Title: Trypanosoma cruzi Tc00.1047053511391.140 AP-2 complex subunit alpha

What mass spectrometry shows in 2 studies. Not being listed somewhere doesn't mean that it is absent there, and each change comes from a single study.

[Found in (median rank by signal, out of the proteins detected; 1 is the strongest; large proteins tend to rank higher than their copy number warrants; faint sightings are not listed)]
- epimastigotes | rank 1600 of 7500 (1 study)
- amastigotes | rank 1400 of 4700 (1 study)
- trypomastigotes | rank 1400 of 3400 (1 study)
- cultured cells (Trypanosoma cruzi with Rattus norvegicus) | rank 2200 of 3100 (1 study)